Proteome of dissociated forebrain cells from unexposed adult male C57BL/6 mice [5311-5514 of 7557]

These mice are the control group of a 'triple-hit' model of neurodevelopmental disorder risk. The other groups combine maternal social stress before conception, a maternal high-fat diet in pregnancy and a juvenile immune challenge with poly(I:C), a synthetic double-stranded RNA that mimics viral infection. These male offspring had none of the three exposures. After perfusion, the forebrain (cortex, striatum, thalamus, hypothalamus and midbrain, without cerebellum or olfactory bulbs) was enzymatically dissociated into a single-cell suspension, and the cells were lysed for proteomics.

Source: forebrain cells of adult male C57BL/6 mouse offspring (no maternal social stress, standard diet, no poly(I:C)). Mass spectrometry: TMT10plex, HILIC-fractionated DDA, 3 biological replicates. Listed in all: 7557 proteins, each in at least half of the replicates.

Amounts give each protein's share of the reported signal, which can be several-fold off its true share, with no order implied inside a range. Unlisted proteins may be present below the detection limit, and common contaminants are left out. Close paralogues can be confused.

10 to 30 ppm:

| gene | accession | description |
| --- | --- | --- |
| Adgre1 | Q61549 | Adhesion G protein-coupled receptor E1 |
| Aif1l | Q9EQX4 | Allograft inflammatory factor 1-like |
| Ankrd28 | Q505D1 | Serine/threonine-protein phosphatase 6 regulatory ankyrin repeat subunit A |
| Arfrp1 | Q8BXL7 | ADP-ribosylation factor-related protein 1 |
| Arhgef26 | D3YYY8 | Rho guanine nucleotide exchange factor 26 |
| B3glct | Q8BHT6 | Beta-1,3-glucosyltransferase |
| Bcor | Q8CGN4 | BCL-6 corepressor |
| Bloc1s2 | Q9CWG9 | Biogenesis of lysosome-related organelles complex 1 subunit 2 |
| Bltp2 | Q5SYL3 | Bridge-like lipid transfer protein family member 2 |
| Bop1 | P97452 | Ribosome biogenesis protein BOP1 |
| C1qc | Q02105 | Complement C1q subcomponent subunit C |
| Cacna1b | O55017 | Voltage-dependent N-type calcium channel subunit alpha-1B |
| Cacng8 | Q8VHW2 | Voltage-dependent calcium channel gamma-8 subunit |
| Casp1 | P29452 | Caspase-1 |
| Ccdc187 | A0A2I3BPI0 | Coiled-coil domain containing 187 |
| Ccm2 | Q8K2Y9 | Cerebral cavernous malformations protein 2 homolog |
| Ccnt1 | Q9QWV9 | Cyclin-T1 |
| Cd38 | P56528 | ADP-ribosyl cyclase/cyclic ADP-ribose hydrolase 1 |
| Cdk4 | P30285 | Cyclin-dependent kinase 4 |
| Cds1 | P98191 | Phosphatidate cytidylyltransferase 1 |
| Cep350 | E9Q309 | Centrosome-associated protein 350 |
| Cep76 | Q0VEJ0 | Centrosomal protein of 76 kDa |
| Cers6 | Q8C172 | Ceramide synthase 6 |
| Cgn | P59242 | Cingulin |
| Chl1 | P70232 | Neural cell adhesion molecule L1-like protein |
| Chmp6 | P0C0A3 | Charged multivesicular body protein 6 |
| Clns1a | Q61189 | Methylosome subunit pICln |
| Cnr1 | P47746 | Cannabinoid receptor 1 |
| Coil | Q5SU73 | Coilin |
| Cpne4 | Q8BLR2 | Copine-4 |
| Cyth2 | P63034 | Cytohesin-2 |
| Daglb | Q91WC9 | Diacylglycerol lipase-beta |
| Dapk3 | O54784 | Death-associated protein kinase 3 |
| Dcaf11 | Q91VU6 | DDB1- and CUL4-associated factor 11 |
| Dgke | Q9R1C6 | Diacylglycerol kinase epsilon |
| Dnaaf3 | Q3UYV8 | Dynein axonemal assembly factor 3 |
| Dnaaf9 | Q7TT23 | Dynein axonemal assembly factor 9 |
| Dnah1 | E9Q8T7 | Dynein axonemal heavy chain 1 |
| Dnah11 | E9Q7N9 | Dynein axonemal heavy chain 11 |
| Dnah12 | Q3V0Q1 | Dynein axonemal heavy chain 12 |
| Dnajc30 | P59041 | DnaJ homolog subfamily C member 30, mitochondrial |
| Dpy19l4 | A2AJQ3 | Probable C-mannosyltransferase DPY19L4 |
| Ecscr | Q3TZW0 | Endothelial cell-specific chemotaxis regulator |
| Edem3 | Q2HXL6 | ER degradation-enhancing alpha-mannosidase-like protein 3 |
| Efr3a | Q8BG67 | Protein EFR3 homolog A |
| Ehmt2 | Q9Z148 | Histone-lysine N-methyltransferase EHMT2 |
| Eif2b5 | Q8CHW4 | Translation initiation factor eIF2B subunit epsilon |
| Elovl5 | Q8BHI7 | Very long chain fatty acid elongase 5 |
| Epha4 | Q03137 | Ephrin type-A receptor 4 |
| Ephb4 | P54761 | Ephrin type-B receptor 4 |
| Ercc3 | P49135 | General transcription and DNA repair factor IIH helicase/translocase subunit XPB |
| Ercc4 | Q9QZD4 | DNA repair endonuclease XPF |
| Erich3 | F6QRE9 | Glutamate rich 3 |
| Evi5 | P97366 | Ecotropic viral integration site 5 protein |
| Fam107a | Q78TU8 | Actin-associated protein FAM107A |
| Fam168a | Q8BGZ2 | Protein FAM168A |
| Fas | P25446 | Tumor necrosis factor receptor superfamily member 6 |
| Fbxl20 | Q9CZV8 | F-box/LRR-repeat protein 20 |
| Fbxo4 | Q8CHQ0 | F-box only protein 4 |
| Fcer1g | P20491 | High affinity immunoglobulin epsilon receptor subunit gamma |
| Fkbp7 | O54998 | Peptidyl-prolyl cis-trans isomerase FKBP7 |
| Focad | A2AKG8 | Focadhesin |
| Frrs1l | B1AXV0 | DOMON domain-containing protein FRRS1L |
| Galnt7 | Q80VA0 | N-acetylgalactosaminyltransferase 7 |
| Gba2 | Q69ZF3 | Non-lysosomal glucosylceramidase |
| Ggh | Q9Z0L8 | Gamma-glutamyl hydrolase |
| Gm11992 | Q5SS90 | Uncharacterized protein C7orf57 homolog |
| Gng4 | P50153 | Guanine nucleotide-binding protein G(I)/G(S)/G(O) subunit gamma-4 |
| Gps2 | Q921N8 | G protein pathway suppressor 2 |
| Gria3 | Q9Z2W9 | Glutamate receptor 3 |
| Haghl | Q9DB32 | Hydroxyacylglutathione hydrolase-like protein |
| Hcn4 | O70507 | Potassium/sodium hyperpolarization-activated cyclic nucleotide-gated channel 4 |
| Herc2 | Q4U2R1 | E3 ubiquitin-protein ligase HERC2 |
| Hspa14 | Q99M31 | Heat shock 70 kDa protein 14 |
| Hspbp1 | Q99P31 | Hsp70-binding protein 1 |
| Ift27 | Q9D0P8 | Intraflagellar transport protein 27 homolog |
| Ikzf1 | Q03267 | DNA-binding protein Ikaros |
| Inip | Q3TXT3 | SOSS complex subunit C |
| Inpp5k | Q8C5L6 | Inositol polyphosphate 5-phosphatase K |
| Ip6k1 | Q6PD10 | Inositol hexakisphosphate kinase 1 |
| Iqcb1 | Q8BP00 | IQ calmodulin-binding motif-containing protein 1 |
| Irak4 | Q8R4K2 | Interleukin-1 receptor-associated kinase 4 |
| Irgq | Q8VIM9 | Immunity-related GTPase family Q protein |
| Isg20l2 | Q3U1G5 | Interferon-stimulated 20 kDa exonuclease-like 2 |
| Jmjd1c | Q69ZK6 | Probable JmjC domain-containing histone demethylation protein 2C |
| Kcnn3/Kcnn2 | P58391 | Small conductance calcium-activated potassium channel protein 3 |
| Lama4 | P97927 | Laminin subunit alpha-4 |
| Lgals3bp | Q07797 | Galectin-3-binding protein |
| Lims2 | Q91XD2 | LIM and senescent cell antigen-like-containing domain protein 2 |
| Maea | Q4VC33 | E3 ubiquitin-protein transferase MAEA |
| Map2k7 | Q8CE90 | Dual specificity mitogen-activated protein kinase kinase 7 |
| Map3k4 | O08648 | Mitogen-activated protein kinase kinase kinase 4 |
| Mast3 | Q3U214 | Microtubule-associated serine/threonine-protein kinase 3 |
| Mau2 | Q9D2X5 | MAU2 chromatid cohesion factor homolog |
| Mb21d2 | Q8C525 | Nucleotidyltransferase MB21D2 |
| Mbd2 | Q9Z2E1 | Methyl-CpG-binding domain protein 2 |
| Mcmbp | Q8R3C0 | Mini-chromosome maintenance complex-binding protein |
| Memo1 | Q91VH6 | Protein MEMO1 |
| Mgat2 | Q921V5 | Alpha-1,6-mannosyl-glycoprotein 2-beta-N-acetylglucosaminyltransferase |
| Mideas | E9Q2I4 | Mitotic deacetylase associated SANT domain protein |
| Mphosph6 | Q9D1Q1 | M-phase phosphoprotein 6 |
| Mta3 | Q924K8 | Metastasis-associated protein MTA3 |
| Mterf2 | Q8BKY8 | Transcription termination factor 2, mitochondrial |
| Mtmr7 | Q9Z2C9 | Phosphatidylinositol-3-phosphate phosphatase MTMR7 |
| Mtx3 | D3YTP3 | Metaxin |
| Mustn1 | Q99JI1 | Musculoskeletal embryonic nuclear protein 1 |
| Mxra7 | Q9CZH7 | Matrix-remodeling-associated protein 7 |
| Myd88 | P22366 | Myeloid differentiation primary response protein MyD88 |
| Nap1l5 | Q9JJF0 | Nucleosome assembly protein 1-like 5 |
| Nat8f1 | Q9JIZ0 | N-acetyltransferase 8F1 |
| Nckipsd | Q9ESJ4 | NCK-interacting protein with SH3 domain |
| Ncoa1 | P70365 | Nuclear receptor coactivator 1 |
| Nifk | Q91VE6 | MKI67 FHA domain-interacting nucleolar phosphoprotein |
| Nop16 | Q9CPT5 | Nucleolar protein 16 |
| Pde3b | Q61409 | cGMP-inhibited 3',5'-cyclic phosphodiesterase 3B |
| Peg3 | Q3URU2 | Paternally-expressed gene 3 protein |
| Pex11b | Q9Z210 | Peroxisomal membrane protein 11B |
| Phactr1 | Q2M3X8 | Phosphatase and actin regulator 1 |
| Phka2 | Q8BWJ3 | Phosphorylase b kinase regulatory subunit alpha, liver isoform |
| Pnisr | A2AJT4 | Arginine/serine-rich protein PNISR |
| Pnkd | Q69ZP3 | Probable thioesterase PNKD |
| Polr1c | P52432 | DNA-directed RNA polymerases I and III subunit RPAC1 |
| Polr3f | Q921X6 | DNA-directed RNA polymerase III subunit RPC6 |
| Ppfia2 | Q8BSS9 | Liprin-alpha-2 |
| Ppt2 | O35448 | Lysosomal thioesterase PPT2 |
| Prox1 | P48437 | Prospero homeobox protein 1 |
| Prpf40b | Q80W14 | Pre-mRNA-processing factor 40 homolog B |
| Psmf1 | Q8BHL8 | Proteasome inhibitor PI31 subunit |
| Ptk7 | Q8BKG3 | Inactive tyrosine-protein kinase 7 |
| Pyroxd2 | Q3U4I7 | Pyridine nucleotide-disulfide oxidoreductase domain-containing protein 2 |
| Q8BGC1 | Q8BGC1 | UPF0489 protein C5orf22 homolog |
| Rap2c | Q8BU31 | Ras-related protein Rap-2c |
| Rassf8 | Q8CJ96 | Ras association domain-containing protein 8 |
| Rbm47 | Q91WT8 | RNA-binding protein 47 |
| Rbm7 | Q9CQT2 | RNA-binding protein 7 |
| Ric8b | Q80XE1 | Chaperone Ric-8B |
| Rin3 | P59729 | Ras and Rab interactor 3 |
| Rnf141 | Q99MB7 | RING finger protein 141 |
| Rpp30 | O88796 | Ribonuclease P protein subunit p30 |
| Rtf2 | Q99K95 | Replication termination factor 2 |
| Scarb1 | Q61009 | Scavenger receptor class B member 1 |
| Sdsl | Q8R238 | Serine dehydratase-like |
| Serinc5 | Q8BHJ6 | Serine incorporator 5 |
| Serpina1b | P22599 | Alpha-1-antitrypsin 1-2 |
| Serpinb1b | Q8VHP7 | Leukocyte elastase inhibitor B |
| Sipa1l1 | Q8C0T5 | Signal-induced proliferation-associated 1-like protein 1 |
| Skap2 | Q3UND0 | Src kinase-associated phosphoprotein 2 |
| Slain1 | Q68FF7 | SLAIN motif-containing protein 1 |
| Slc20a1 | Q61609 | Sodium-dependent phosphate transporter 1 |
| Slc25a15 | Q9WVD5 | Mitochondrial ornithine transporter 1 |
| Slc25a45 | Q8CFJ7 | Solute carrier family 25 member 45 |
| Slc25a51 | Q5HZI9 | Mitochondrial nicotinamide adenine dinucleotide transporter SLC25A51 |
| Slc29a1 | Q9JIM1 | Equilibrative nucleoside transporter 1 |
| Slc30a5 | Q8R4H9 | Proton-coupled zinc antiporter SLC30A5 |
| Slc35a1 | Q61420 | CMP-sialic acid transporter |
| Slc35a4 | A0A087WQH8 |  |
| Slc38a5 | Q3U1J0 | Sodium-coupled neutral amino acid transporter 5 |
| Slc9a7 | Q8BLV3 | Sodium/hydrogen exchanger 7 |
| Smg1 | Q8BKX6 | Serine/threonine-protein kinase SMG1 |
| Smg9 | Q9DB90 | Nonsense-mediated mRNA decay factor SMG9 |
| Sms | P97355 | Spermine synthase |
| Snapin | Q9Z266 | SNARE-associated protein Snapin |
| Snip1 | Q8BIZ6 | Smad nuclear-interacting protein 1 |
| Snx15 | Q91WE1 | Sorting nexin-15 |
| Spag6 | Q9JLI7 | Sperm-associated antigen 6 |
| Spast | Q9QYY8 | Spastin |
| Sra1 | Q80VJ2 | Steroid receptor RNA activator 1 |
| Steap2 | Q8BWB6 | Metalloreductase STEAP2 |
| Stmn3 | O70166 | Stathmin-3 |
| Surf4 | Q64310 | Surfeit locus protein 4 |
| Svip | Q3UZP4 | Small VCP/p97-interacting protein |
| Synpr | Q8BGN8 | Synaptoporin |
| Syt11 | Q9R0N3 | Synaptotagmin-11 |
| Syt6 | Q9R0N8 | Synaptotagmin-6 |
| Taf7 | Q9R1C0 | Transcription initiation factor TFIID subunit 7 |
| Tha1 | Q6XPS7 | L-threonine aldolase |
| Timm17b | Q9Z0V7 | Mitochondrial import inner membrane translocase subunit Tim17-B |
| Tmem106b | Q80X71 | Transmembrane protein 106B |
| Tmem135 | Q9CYV5 | Transmembrane protein 135 |
| Tmem68 | Q9D850 | DGAT1/2-independent enzyme synthesizing storage lipids |
| Trappc2l | Q9JME7 | Trafficking protein particle complex subunit 2-like protein |
| Trim24 | Q64127 | Transcription intermediary factor 1-alpha |
| Trpv2 | Q9WTR1 | Transient receptor potential cation channel subfamily V member 2 |
| Tspan2 | Q922J6 | Tetraspanin-2 |
| Tspan9 | Q8BJU2 | Tetraspanin-9 |
| Tspyl4 | Q8VD63 | Testis-specific Y-encoded-like protein 4 |
| Ttc4 | Q8R3H9 | Tetratricopeptide repeat protein 4 |
| Tubgcp4 | Q9D4F8 | Gamma-tubulin complex component 4 |
| Tusc3 | Q8BTV1 | Dolichyl-diphosphooligosaccharide--protein glycosyltransferase subunit TUSC3 |
| Ubap2 | Q91VX2 | Ubiquitin-associated protein 2 |
| Ube2e2 | Q91W82 | Ubiquitin-conjugating enzyme E2 E2 |
| Uevld | Q3U1V6 | Ubiquitin-conjugating enzyme E2 variant 3 |
| Unc13b | Q9Z1N9 | Protein unc-13 homolog B |
| Usp31 | E9Q6Y8 | Ubiquitin carboxyl-terminal hydrolase |
| Utp20 | Q5XG71 | Small subunit processome component 20 homolog |
| Vamp8 | O70404 | Vesicle-associated membrane protein 8 |
| Vkorc1l1 | Q6TEK5 | Vitamin K epoxide reductase complex subunit 1-like protein 1 |
| Washc3 | Q9CR27 | WASH complex subunit 3 |
| Wipf3 | P0C7L0 | WAS/WASL-interacting protein family member 3 |
| Zfyve21 | Q8VCM3 | Zinc finger FYVE domain-containing protein 21 |
| Znf280c | Q6P3Y5 | Zinc finger protein 280C |
| Znf593 | Q9DB42 | Zinc finger protein 593 |
| Znf830 | Q8R1N0 | Zinc finger protein 830 |
| Zswim8 | Q3UHH1 | Zinc finger SWIM domain-containing protein 8 |